## TUBE1 (Tubulin epsilon chain), Homo sapiens [Q9UJT0]

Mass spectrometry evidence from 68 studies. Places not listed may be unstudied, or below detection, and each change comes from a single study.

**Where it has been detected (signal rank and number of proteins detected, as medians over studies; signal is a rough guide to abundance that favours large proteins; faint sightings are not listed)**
* Huh7 cells [no. 4000 of 10000 (2 studies, 3600 to 4400)]
* blastocyst [no. 3000 of 5800 (1 study)]
* testis [no. 3200 of 5700 (1 study)]
* HL-60 cells [no. 3500 of 5900 (1 study)]
* differentiated neural progenitor cells [no. 3500 of 5900 (1 study)]
* HEK293T cells (Homo sapiens with Severe acute respiratory syndrome coronavirus 2) [no. 3500 of 5200 (1 study)]
* Jurkat cells [no. 4200 of 7500 (5 studies, 3400 to 5600)]
* NALM-6 cells [no. 4400 of 8100 (1 study)]
* A549 cells [no. 4500 of 8600 (2 studies)]
* HCT116 cells [no. 4400 of 8200 (4 studies, 3900 to 7200)]
* HEK293T cells [no. 4200 of 7300 (9 studies, middle half 3600 to 4700)]
* SUM159PT cells [no. 3900 of 6400 (1 study)]
* K562 cells [no. 4500 of 7900 (4 studies, 4400 to 5300)]
* trophectoderm-like cells [no. 4800 of 8600 (1 study)]
* HaCaT cells (Homo sapiens with Human alphaherpesvirus 1) [no. 4000 of 5800 (1 study)]
* HEK293 cells [no. 4800 of 8200 (5 studies, 4200 to 5600)]
* 1321N1 cells [no. 5600 of 11000 (1 study)]
* HT-29 cells [no. 4700 of 7500 (1 study)]
* prostate cancer cells [no. 5500 of 9600 (1 study)]
* A375 cells [no. 5300 of 9000 (1 study)]
* giant cell tumor of bone cells [no. 4800 of 7000 (1 study)]
* lymphoma cell lines [no. 5600 of 9100 (1 study)]
* osteosarcoma cells [no. 5000 of 7100 (1 study)]
* HMy2.C1R cells [no. 5200 of 7700 (1 study)]
* embryonic stem cells [no. 5000 of 7200 (1 study)]
* LS180 cells [no. 6300 of 11000 (1 study)]
* PANC-1 cells [no. 5900 of 8600 (1 study)]
* HEK293 Flp-In cells [no. 5800 of 8400 (1 study)]
* D283 Med cells [no. 6300 of 9600 (1 study)]
* NCI-H660 cells [no. 6500 of 9500 (1 study)]
* MDA-MB-468 cells [no. 7100 of 11000 (1 study)]

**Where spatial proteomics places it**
* cytosol, including cytoskeleton [HCC827 cells, NCI-H322 cells]
* nucleus (UniProt gives cytoplasm and cytoskeleton) [U2OS cells, HEK293 cells]

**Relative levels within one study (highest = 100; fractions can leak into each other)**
* BT-20 cells 100, CAL-51 cells 78, HCC1143 cells 72, HCC1419 cells 63, down to MCF7 cells 35
* Jurkat cells 100, K562 cells 50, A431 cells 31, LPS141 cells 30, down to BLM cells 9
* fractions of HEK293T cells: microsomes 100, whole 68, REEP5-positive ER membrane vesicles 46

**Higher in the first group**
* EBV infection (2 days) vs uninfected, in primary B cells isolated from human peripheral blood and cultured: 1.9× (n=3)
* ancestral SARS-CoV-2 (3 days) vs UV-inactivated ancestral virus, in human Calu-3 lung adenocarcinoma cells: 1.3× (n=3)
* alpha variant SARS-CoV-2 (7 days) vs not infected, in human Calu-3 lung adenocarcinoma cells: 1.5× (n=3)
* NDUFS2 knockout vs wild type, in human HEK293T cells: 1.6× (n=3)
* diclofenac plus interleukin-6 vs interleukin-6 alone, in human HepG2 hepatoma cells: 2.2× (n=3)
* diclofenac vs DMSO vehicle, in human HepG2 hepatoma cells: 1.8× (n=3)
* passage 0 vs day 17 of differentiation, in human induced pluripotent stem cells differentiated into keratinocytes in culture: 1.9× (n=5)
* chronic BRAF-inhibitor resistant vs parental, both DMSO-treated, in human K029A melanoma cells: 3.6× (n=3)
* pitavastatin plus GGPP vs pitavastatin alone, in BRAF-inhibitor resistant cells, in human K029A melanoma cells: 1.3× (n=3)
* large cell neuroendocrine carcinoma vs adenocarcinoma, in early-stage non-small cell lung cancer tumours: 1.6× (n=10)
* IFN-γ (48 h) vs no IFN-γ, both with negative control siRNA, in human NCI-H1944 lung adenocarcinoma cells: 1.7× (n=3)
* IFN-γ (48 h) vs no IFN-γ, both with PTP4A1 siRNA, in human NCI-H1944 lung adenocarcinoma cells: 1.4× (n=3)
* 10 µM TBBPA vs DMSO (4 days), in in vitro differentiated human SGBS adipocytes: 1.8× (n=4)
* 10 µM TCBPA vs DMSO (4 days), in in vitro differentiated human SGBS adipocytes: 2.1× (n=4)
* 10 µM TBBPA vs DMSO (8 days), in in vitro differentiated human SGBS adipocytes: 4× (n=4)
* 10 µM TCBPA vs DMSO (8 days), in in vitro differentiated human SGBS adipocytes: 2.3× (n=4)
* SW620 vs SW480 cells, in human SW620 colorectal adenocarcinoma cells vs human SW480 colorectal adenocarcinoma cells: 1.7× (n=3)

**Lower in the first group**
* YRDC knockdown vs control knockdown, both in high threonine medium, in human GSC456 glioblastoma stem cells: 1.4× (n=4)
* CB093 (24 h) vs DMSO, in human HCT-116 colon cancer cells: 2.3× (n=4)
* chronic heat stress 39 °C for 1 day vs 37 °C, wild type, in human HEK293T cells: 1.6× (n=3)
* chronic heat stress 39 °C for 4 days vs 37 °C, wild type, in human HEK293T cells: 1.6× (n=3)
* day 1 vs day 0 of neuronal differentiation, in H9 human embryonic stem cells differentiating into induced neurons by NGN2 induction: 1.6× (n=2)
* day 2 vs day 0 of neuronal differentiation, in H9 human embryonic stem cells differentiating into induced neurons by NGN2 induction: 1.4× (n=2)
* day 4 vs day 0 of neuronal differentiation, in H9 human embryonic stem cells differentiating into induced neurons by NGN2 induction: 1.8× (n=2)
* day 6 vs day 0 of neuronal differentiation, in H9 human embryonic stem cells differentiating into induced neurons by NGN2 induction: 1.7× (n=2); this study has 3 more such comparisons
* day 17 of differentiation vs day 0, in human induced pluripotent stem cells differentiated into keratinocytes in culture: 2× (n=5)
* day 11 of differentiation vs day 0 iPSCs, in human Ff-I01 iPSCs differentiated into hepatocyte-like cells in 2D culture: 2.2× (n=3)
* day 13 of differentiation vs day 0 iPSCs, in human Ff-I01 iPSCs differentiated into hepatocyte-like cells in 2D culture: 2.6× (n=3)
* day 21 of differentiation vs day 0 iPSCs, in human Ff-I01 iPSCs differentiated into hepatocyte-like cells in 2D culture: 3.9× (n=3)
* pitavastatin (24 h) vs DMSO, in BRAF-inhibitor resistant cells, in human K029A melanoma cells: 1.5× (n=3)
* ATP6V1E1 knockdown vs non-targeting control, in lysosomes isolated by Lyso-IP from human K562 CRISPRi cells (total lysosomal extract): 2× (n=3)
* RMC-7977 (168 h) vs DMSO, in human PANC-1 pancreatic cancer cells: 1.8× (n=3)
* 5 uM brequinar (7 days) vs DMSO, in human PaTu-8902 pancreatic cancer cells: 1.5× (n=3)

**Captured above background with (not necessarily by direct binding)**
* RAF1 catalytic domain-TurboID vs GFP-TurboID, both in full medium, in streptavidin pull-downs of biotinylated proteins from human cells with doxycycline-inducible TurboID fusions: quantified only in CAT full medium (n=3)
* GFP-METTL9 pull-down vs GFP alone, in GFP-Trap pull-downs from human HEK-293 T-REx Flp-In cells: quantified only in GFP-METTL9 (n=3)

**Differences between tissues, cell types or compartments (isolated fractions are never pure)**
* nucleus vs cytosol, resting cells, in Homo sapiens CD4+ T cells: 3.5× lower (n=3)
* membrane/organelle fraction vs cytosol, resting cells, in Homo sapiens CD4+ T cells: 3.8× lower (n=3)
* microsomes vs cell lysate, in human HEK293T cells expressing cleavable epitope-tagged REEP5: 1.4× higher (n=3)